# Neutral lipid and glycosphingolipid changes in human MCF-7 cells after 7 days of giredestrant

MCF-7 breast cancer cells rely on the estrogen receptor, which giredestrant, a selective estrogen receptor degrader, blocks and degrades. Cells were cultured for 7 days with 0.6 nM giredestrant or DMSO vehicle, and triacylglycerols, diacylglycerols, ceramides and hexosylceramides were measured. The work tests whether endocrine therapy enriches polyunsaturated fatty acids, which are prone to peroxidation and ferroptosis.

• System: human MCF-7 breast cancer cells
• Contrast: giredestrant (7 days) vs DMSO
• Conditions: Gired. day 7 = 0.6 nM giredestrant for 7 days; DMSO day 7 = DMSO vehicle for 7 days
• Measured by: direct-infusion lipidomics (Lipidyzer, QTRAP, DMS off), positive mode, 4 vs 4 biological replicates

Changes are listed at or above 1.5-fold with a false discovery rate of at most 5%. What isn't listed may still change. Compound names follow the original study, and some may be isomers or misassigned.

Of 190 compounds compared, 94 were higher and 3 lower in “Gired. day 7” than in “DMSO day 7”.

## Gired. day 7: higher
• TG 20:4_34:0 — 3.9×, 4/4 agree
• TG 20:4_36:1 — 3.9×, 4/4 agree
• TG 20:4_34:1 — 3.8×, 4/4 agree
• TG 20:4_32:0 — 3.6×, 4/4 agree
• TG 22:5_34:1 — 3.6×, 4/4 agree
• TG 16:0_38:4 — 3.4×, 4/4 agree
• TG 16:0_38:5 — 3.3×, 4/4 agree
• TG 22:5_36:1 — 3.3×, 4/4 agree
• TG 18:0_38:5 — 3.2×, 4/4 agree
• TG 18:0_38:4 — 3.2×, 4/4 agree
• TG 18:0_36:3 — 3.2×, 4/4 agree
• TG 20:3_34:1 — 3.2×, 4/4 agree
• TG 16:0_40:6 — 3.1×, 4/4 agree
• TG 22:5_34:0 — 3×, 4/4 agree
• TG 20:4_36:0 — 3×, 4/4 agree
• TG 16:0_36:3 — 3×, 4/4 agree
• TG 22:5_32:0 — 2.9×, 4/4 agree
• TG 18:1_38:4 — 2.9×, 4/4 agree
• TG 18:1_38:5 — 2.8×, 4/4 agree
• TG 18:2_36:1 — 2.8×, 4/4 agree
• TG 18:2_34:0 — 2.8×, 4/4 agree
• TG 22:4_34:1 — 2.7×, 4/4 agree
• TG 18:2_34:1 — 2.7×, 4/4 agree
• TG 20:4_36:2 — 2.7×, 4/4 agree
• TG 18:0_40:6 — 2.7×, 4/4 agree
• TG 16:0_40:5 — 2.7×, 4/4 agree
• TG 22:5_36:2 — 2.7×, 4/4 agree
• TG 18:2_32:0 — 2.7×, 4/4 agree
• TG 20:3_36:1 — 2.6×, 4/4 agree
• TG 20:4_32:1 — 2.5×, 4/4 agree
• TG 22:6_36:1 — 2.5×, 4/4 agree
• TG 16:0_36:4 — 2.4×, 4/4 agree
• TG 18:0_36:4 — 2.4×, 4/4 agree
• TG 20:3_36:2 — 2.4×, 4/4 agree
• TG 22:6_34:1 — 2.4×, 4/4 agree
• TG 22:6_32:0 — 2.3×, 4/4 agree
• TG 22:6_34:0 — 2.3×, 4/4 agree
• TG 20:4_34:2 — 2.3×, 4/4 agree
• TG 18:0_36:1 — 2.2×, 4/4 agree
• TG 22:5_32:1 — 2.2×, 4/4 agree
• TG 18:1_36:4 — 2.2×, 4/4 agree
• TG 18:1_36:3 — 2.2×, 4/4 agree
• TG 22:4_32:0 — 2.2×, 4/4 agree
• TG 22:4_34:0 — 2.2×, 4/4 agree
• TG 18:0_34:1 — 2.2×, 4/4 agree
• TG 18:1_40:5 — 2.1×, 4/4 agree
• TG 22:5_34:2 — 2.1×, 4/4 agree
• TG 18:0_32:0 — 2.1×, 4/4 agree
• TG 16:0_34:0 — 2.1×, 4/4 agree
• TG 16:0_40:7 — 2×, 4/4 agree
• TG 22:4_36:2 — 2×, 4/4 agree
• TG 18:0_38:3 — 2×, 4/4 agree
• TG 16:0_38:3 — 2×, 4/4 agree
• TG 18:2_36:2 — 2×, 4/4 agree
• TG 16:0_32:0 — 1.9×, 4/4 agree
• TG 18:2_32:1 — 1.9×, 4/4 agree
• TG 18:1_40:6 — 1.9×, 4/4 agree
• TG 16:0_40:4 — 1.9×, 4/4 agree
• TG 16:0_36:1 — 1.9×, 4/4 agree
• TG 16:0_38:6 — 1.9×, 4/4 agree
• TG 18:1_40:4 — 1.9×, 4/4 agree
• TG 18:0_36:2 — 1.8×, 4/4 agree
• TG 20:3_32:1 — 1.8×, 4/4 agree
• TG 18:0_34:2 — 1.8×, 4/4 agree
• TG 18:1_38:3 — 1.8×, 4/4 agree
• TG 22:6_36:2 — 1.8×, 4/4 agree
• TG 22:6_36:3 — 1.8×, 4/4 agree
• TG 20:0_34:1 — 1.8×, 4/4 agree
• TG 16:1_38:4 — 1.8×, 4/4 agree
• TG 22:4_32:1 — 1.8×, 4/4 agree
• TG 22:5_30:0 — 1.8×, 4/4 agree
• TG 16:0_34:3 — 1.7×, 4/4 agree
• TG 20:4_38:2 — 1.7×, 4/4 agree
• TG 14:0_36:3 — 1.7×, 4/4 agree
• TG 22:4_34:2 — 1.7×, 4/4 agree
• TG 18:1_34:0 — 1.7×, 4/4 agree
• TG 18:2_34:2 — 1.7×, 4/4 agree
• TG 20:0_36:2 — 1.7×, 4/4 agree
• TG 16:0_34:1 — 1.7×, 4/4 agree
• TG 18:0_32:1 — 1.6×, 4/4 agree
• TG 22:6_32:1 — 1.6×, 4/4 agree
• TG 16:1_38:5 — 1.6×, 4/4 agree
• TG 18:0_30:0 — 1.6×, 4/4 agree
• TG 16:0_35:1 — 1.6×, 4/4 agree
• TG 16:1_36:3 — 1.6×, 4/4 agree
• TG 18:1_34:3 — 1.6×, 4/4 agree
• TG 18:2_38:2 — 1.6×, 4/4 agree
• TG 18:1_36:0 — 1.5×, 4/4 agree
• TG 22:6_34:2 — 1.5×, 4/4 agree
• TG 16:0_30:0 — 1.5×, 4/4 agree
• TG 16:0_33:1 — 1.5×, 4/4 agree
• TG 18:1_32:0 — 1.5×, 4/4 agree
• TG 14:0_38:5 — 1.5×, 4/4 agree
• TG 16:0_38:1 — 1.5×, 4/4 agree

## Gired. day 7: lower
• HexCer with a 24:1 acyl chain — 2.1×, 4/4 agree
• HexCer 18:1;O2/16:0 — 1.9×, 4/4 agree
• DG 18:1_18:1 — 1.6×, 4/4 agree

The largest rises, of roughly three- to four-fold, are in polyunsaturated triacylglycerols, led by those carrying arachidonate (20:4) or docosapentaenoate (22:5). Hexosylceramides with 24:1 and 16:0 chains and DG 18:1_18:1 are lower. Vehicle-treated cells lose triacylglycerol as the culture ages, so part of the difference reflects treated cells retaining stored lipid.